CRABP1 – Cellular retinoic acid-binding protein 1 in Homo sapiens [P29762] (entries 1 to 184 of 369)

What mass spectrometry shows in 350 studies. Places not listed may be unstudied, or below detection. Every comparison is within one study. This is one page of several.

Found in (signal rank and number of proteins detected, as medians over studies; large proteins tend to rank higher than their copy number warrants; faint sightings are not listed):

• pluripotent stem cell-derived neurons [no. 4 of 4100 (1 study)]
• iPSC-derived dopaminergic neurons [no. 8 of 8800 (1 study)]
• teratoma [no. 6 of 3400 (1 study)]
• iPSC-derived neural stem cells [no. 5 of 1500 (1 study)]
• iPSC-derived neural stem cells (Homo sapiens with Dengue virus) [no. 5 of 1500 (1 study)]
• iPSC-derived neural stem cells (Homo sapiens with Zika virus) [no. 5 of 1500 (1 study)]
• neural stem cell spheroids [no. 12 of 2600 (1 study)]
• neurons [no. 22 of 5800 (1 study)]
• cortical organoids [no. 25 of 4800 (5 studies, 21 to 1900)]
• iPSC-derived midbrain progenitor cells [no. 34 of 6700 (1 study)]
• iPSC-derived neural cells [no. 38 of 8300 (1 study)]
• double-positive cells [no. 38 of 5800 (1 study)]
• retina [no. 32 of 4100 (2 studies, 23 to 42)]
• telencephalic organoids [no. 48 of 5900 (1 study)]
• skeletal muscle organoids [no. 21 of 920 (1 study)]
• cortical neurons [no. 33 of 2200 (1 study)]
• NBL-S cells [no. 70 of 3900 (1 study)]
• iPSC-derived skeletal muscle cells [no. 41 of 1200 (1 study)]
• neural progenitor cells [no. 93 of 5700 (5 studies, 42 to 360)]
• iPSC-derived neuronal cells [no. 110 of 7600 (1 study)]
• brainstem organoids [no. 72 of 3000 (1 study)]
• induced neurons [no. 100 of 6200 (5 studies, 7 to 3000)]
• brain organoids (Homo sapiens with Oropouche virus) [no. 110 of 5200 (1 study)]
• neural stem cells [no. 150 of 8400 (2 studies, 83 to 220)]
• meningioma [no. 65 of 1100 (3 studies, 20 to 120)]
• midbrain organoids [no. 130 of 4400 (2 studies, 100 to 160)]
• embryoid bodies [no. 190 of 7200 (1 study)]
• cerebral organoids [no. 170 of 5400 (9 studies, middle half 56 to 320)]
• kidney organoids [no. 150 of 3500 (1 study)]
• MKL-1 cells (Homo sapiens with Merkel cell polyomavirus) [no. 160 of 3900 (1 study)]
• inner limiting membrane [no. 67 of 670 (1 study)]
• COR-L24 cells [no. 260 of 8500 (1 study)]
• iPSC-derived myoblasts [no. 220 of 5700 (1 study)]
• PeTa cells [no. 190 of 3700 (1 study)]
• iPSC-derived neurons [no. 260 of 6800 (6 studies, 110 to 1500)]
• Merkel cell carcinoma xenograft tumor (Homo sapiens with Mus musculus) [no. 330 of 11000 (1 study)]
• epiretinal membrane [no. 110 of 1200 (1 study)]
• dental pulp [no. 99 of 870 (1 study)]
• NT2-D1 cells [no. 240 of 4800 (1 study)]
• spinal cord [no. 110 of 820 (1 study)]
• diffuse intrinsic pontine glioma cells [no. 220 of 3300 (1 study)]
• neural retina [no. 110 of 810 (1 study)]
• Ewing sarcoma xenograft tumors (Homo sapiens with Mus musculus) [no. 300 of 5600 (1 study)]
• KURAMOCHI cells [no. 300 of 5100 (1 study)]
• Ewing sarcoma cells [no. 380 of 7300 (1 study)]
• ChiPS4 cells [no. 290 of 3900 (1 study)]
• induced pluripotent stem cells [no. 400 of 7000 (20 studies, middle half 300 to 1000)]
• H9 embryonic stem cells [no. 320 of 4600 (1 study)]
• NB1 cells [no. 460 of 8300 (2 studies, 320 to 610)]
• KARPAS-45 cells [no. 310 of 3400 (1 study)]
• WaGa cells (Homo sapiens with Merkel cell polyomavirus) [no. 340 of 4200 (1 study)]
• iPSC-derived cardiac cells [no. 460 of 6800 (1 study)]
• striatum [no. 160 of 840 (1 study)]
• pluripotent stem cells [no. 460 of 5600 (1 study)]
• KCNR cells [no. 580 of 8700 (1 study)]
• foreskin fibroblasts [no. 340 of 3000 (1 study)]
• iPSC-derived midbrain dopaminergic neurons [no. 550 of 6800 (2 studies, 96 to 1000)]
• breast lobules [no. 200 of 900 (1 study)]
• subplate [no. 200 of 830 (1 study)]
• Mast97 cells [no. 670 of 8700 (1 study)]
• choroid plexus organoids [no. 590 of 6300 (1 study)]
• stem cell-derived cerebral organoids [no. 560 of 5600 (1 study)]
• cerebellar white matter [no. 230 of 890 (1 study)]
• NT2 cells [no. 600 of 6100 (2 studies, 420 to 770)]
• SH-SY5Y cells [no. 650 of 7000 (15 studies, middle half 470 to 1300)]
• embryonic stem cells [no. 680 of 7200 (5 studies, 220 to 1200)]
• iPSC-derived cardiomyocyte differentiation culture [no. 560 of 4400 (1 study)]
• neuroblastoma cells [no. 440 of 2700 (2 studies, 430 to 460)]
• SUP-T1 cells [no. 460 of 2700 (2 studies, 450 to 470)]
• iPSC-derived astrocytes (Homo sapiens with JC polyomavirus) [no. 790 of 7600 (1 study)]
• brainstem [no. 580 of 4000 (1 study)]
• iPSC-derived cortical neurons [no. 720 of 5500 (2 studies, 51 to 1400)]
• mammary xenograft tumor (Homo sapiens with Mus musculus) [no. 880 of 8100 (1 study)]
• stem cell-derived islets [no. 690 of 4700 (1 study)]
• meninges [no. 530 of 2800 (2 studies, 200 to 870)]
• MOLT-4 cells [no. 780 of 5600 (2 studies, 760 to 800)]
• IMR-32 cells [no. 600 of 3200 (1 study)]
• olfactory bulb [no. 620 of 3000 (2 studies, 580 to 650)]
• Ishikawa cells [no. 940 of 6800 (1 study)]
• HSB-2 cells [no. 670 of 3300 (1 study)]
• iPSC-derived cardiomyocytes [no. 920 of 6200 (5 studies, 73 to 3500)]
• SK-N-SH cells (Homo sapiens with Severe acute respiratory syndrome coronavirus 2) [no. 800 of 4600 (1 study)]
• cerebellar cortex [no. 340 of 790 (1 study)]
• cancer cell lines [no. 1000 of 7300 (1 study)]
• frontal lobe [no. 660 of 3000 (1 study)]
• thyroid [no. 530 of 1900 (3 studies, 350 to 990)]
• pancreatic duct-like organoids [no. 890 of 5200 (2 studies, 800 to 990)]
• trigeminal ganglion [no. 650 of 2300 (1 study)]
• iPS cells [no. 840 of 3400 (5 studies, 500 to 1200)]
• medulla oblongata [no. 790 of 2900 (1 study)]
• SU-DIPGXIII cells [no. 780 of 2600 (1 study)]
• trophoblast stem cells [no. 1000 of 4400 (1 study)]
• germinal vesicle oocytes [no. 1200 of 6000 (1 study)]
• A2780 cells [no. 1400 of 7600 (2 studies, 950 to 1800)]
• seminal vesicle [no. 690 of 1800 (1 study)]
• 2-cell embryo [no. 1300 of 6100 (1 study)]
• thyroid gland [no. 1000 of 4000 (3 studies, 680 to 1200)]
• 2102Ep cells [no. 920 of 3200 (1 study)]
• cerebrospinal fluid [no. 530 of 1000 (3 studies, 280 to 720)]
• differentiated neural progenitor cells [no. 1300 of 5900 (1 study)]
• MCF7-TR cells [no. 950 of 3100 (1 study)]
• THP-1 cells [no. 1200 of 5100 (13 studies, middle half 980 to 1800)]
• Caco-2 cells [no. 1200 of 4500 (5 studies, 780 to 1400)]
• BE(2)-C cells [no. 1300 of 5400 (2 studies, 930 to 1800)]
• Caco-2 cells (Homo sapiens with Severe acute respiratory syndrome coronavirus 2) [no. 1300 of 4900 (3 studies, 570 to 1300)]
• iPSC-derived retinal pigment epithelium [no. 1600 of 7600 (1 study)]
• SKM-1 cells [no. 1400 of 6000 (1 study)]
• stem cell-derived cardiomyocyte aggregates [no. 1200 of 4000 (1 study)]
• breast [no. 1200 of 4200 (4 studies, 700 to 2400)]
• nasal mucosa [no. 1200 of 4000 (1 study)]
• substantia nigra [no. 1400 of 5000 (2 studies, 1100 to 1700)]
• spleen [no. 1100 of 3200 (1 study)]
• trophectoderm-like cells [no. 1800 of 8600 (1 study)]
• aqueous humor [no. 790 of 1500 (2 studies, 620 to 960)]
• MCF7 cells [no. 1300 of 4100 (24 studies, middle half 820 to 2000)]
• hepatic progenitor cells [no. 1200 of 3400 (1 study)]
• cardiac organoids [no. 1200 of 3700 (1 study)]
• hESC-derived organoids [no. 1700 of 7200 (1 study)]
• SK-N-BE(2) cells [no. 1700 of 6600 (2 studies, 1100 to 2300)]
• lentoid bodies [no. 2000 of 8700 (1 study)]
• cerebellum [no. 1300 of 3700 (2 studies, 590 to 2000)]
• pheochromocytoma cells [no. 1300 of 3600 (1 study)]
• ovarian tumor [no. 1900 of 8100 (2 studies, 1600 to 2300)]
• dorsolateral prefrontal cortex [no. 1200 of 2800 (1 study)]
• THP-1 cells (Homo sapiens with Semliki Forest virus) [no. 1600 of 4900 (1 study)]
• blastocyst [no. 1700 of 5800 (1 study)]
• OVSAHO cells [no. 1600 of 5000 (1 study)]
• prefrontal cortex [no. 2200 of 8500 (1 study)]
• T47D cells [no. 1600 of 4800 (3 studies, 490 to 3100)]
• MCF10A cells [no. 1800 of 6000 (2 studies, 1200 to 2500)]
• BT-549 cells [no. 2000 of 7000 (1 study)]
• chorionic villi [no. 940 of 1500 (1 study)]
• mammary epithelial and breast cancer cell lines [no. 1600 of 4300 (1 study)]
• cerebral cortex [no. 1600 of 4600 (4 studies, 520 to 3400)]
• THP-1 macrophages [no. 1700 of 4800 (6 studies, 690 to 4400)]
• PC-3 cells [no. 2100 of 6900 (3 studies, 580 to 4900)]
• breast tumor [no. 1600 of 4100 (5 studies, 230 to 2400)]
• MAST109 cells [no. 2300 of 8700 (1 study)]
• gingiva [no. 980 of 1400 (1 study)]
• ovarian carcinoma [no. 1700 of 4400 (1 study)]
• iris [no. 1400 of 2800 (1 study)]
• KBM-7 cells [no. 2300 of 7500 (1 study)]
• SK-OV-3 cells [no. 1800 of 4400 (4 studies, 710 to 2900)]
• skin [no. 1700 of 3400 (5 studies, 1000 to 2100)]
• olfactory mucosa [no. 1700 of 3300 (1 study)]
• PANC-1 cells [no. 2400 of 7200 (2 studies, 1000 to 3900)]
• PNT1A cells [no. 2100 of 5300 (1 study)]
• frontal cortex [no. 1900 of 4100 (3 studies, 1100 to 2000)]
• SK-N-BE(2) cells (Homo sapiens with Human alphaherpesvirus 3) [no. 2200 of 5600 (1 study)]
• head and neck squamous cell carcinoma tumor [no. 2800 of 9200 (1 study)]
• mitral valve [no. 1600 of 3000 (1 study)]
• skin tumor [no. 2400 of 6500 (1 study)]
• Calu-3 cells [no. 2700 of 7400 (1 study)]
• NCI-H660 cells [no. 3100 of 9500 (1 study)]
• mobilized peripheral blood CD34+ cells [no. 2900 of 8300 (1 study)]
• Calu-3 cells (Homo sapiens with Severe acute respiratory syndrome coronavirus 2) [no. 2700 of 7400 (1 study)]
• premotor cortex [no. 2000 of 3700 (1 study)]
• anus [no. 1700 of 2600 (1 study)]
• HAP1 cells [no. 2800 of 7100 (8 studies, middle half 1900 to 3500)]
• hippocampus [no. 2200 of 4500 (2 studies, 2000 to 2500)]
• A673 cells [no. 2600 of 5900 (2 studies, 2100 to 3200)]
• colon submucosa/wall [no. 1900 of 3000 (1 study)]
• white matter [no. 2900 of 6900 (1 study)]
• CaOV3 cells [no. 2500 of 5000 (1 study)]
• peripheral blood AML blasts [no. 2700 of 5500 (1 study)]
• kidney tubulointerstitium [no. 3000 of 6800 (1 study)]
• HCC1937 cells [no. 2300 of 4100 (1 study)]
• endometrium [no. 2300 of 4000 (1 study)]
• 143B cells [no. 2500 of 4500 (1 study)]
• NLF cells [no. 2200 of 3600 (1 study)]
• medulloblastoma [no. 3300 of 7700 (2 studies, 2600 to 4100)]
• melanoma [no. 3000 of 6100 (2 studies, 1500 to 4500)]
• aortic valve [no. 2400 of 3800 (1 study)]
• VCaP cells [no. 3200 of 7100 (1 study)]
• BT-474 cells [no. 3300 of 7300 (2 studies)]
• BT-20 cells [no. 2500 of 4000 (1 study)]
• kidney [no. 3300 of 6400 (1 study)]
• occipital cortex [no. 2600 of 3800 (1 study)]
• prostate cancer cells [no. 3800 of 8400 (2 studies, 1700 to 5900)]
• SW620 cells [no. 3400 of 6700 (2 studies, 3400 to 3500)]
• naive pluripotent stem cells [no. 2800 of 4300 (1 study)]
• MDA-MB-468 cells [no. 4400 of 11000 (1 study)]
• colon [no. 3000 of 4800 (1 study)]
• MEG-01 cells [no. 3800 of 7300 (2 studies, 2700 to 4900)]